**Inactive tyrosine-protein kinase 7 (PTK7), Gallus gallus [F1NLV8]**

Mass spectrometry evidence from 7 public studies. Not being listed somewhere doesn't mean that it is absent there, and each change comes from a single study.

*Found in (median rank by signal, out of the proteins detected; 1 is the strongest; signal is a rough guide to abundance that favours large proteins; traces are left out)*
• midbrain — no. 750 of 5800 (1 study)
• embryonic fibroblasts — no. 710 of 2300 (1 study)
• chondrogenic micromass culture — no. 1300 of 5900 (1 study)
• bursa of Fabricius (Gallus gallus with Reticuloendotheliosis virus) — no. 1800 of 5600 (1 study)
• brain — no. 2600 of 6300 (1 study)
• DF-1 cells — no. 1800 of 2800 (1 study)
• DF-1 cells (Gallus gallus with Infectious bursal disease virus) — no. 1800 of 2900 (1 study)

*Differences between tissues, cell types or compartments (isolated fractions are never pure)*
• migrasomes (collagen) vs cell body [Gallus gallus embryo cells]: 2.8× higher (n=3)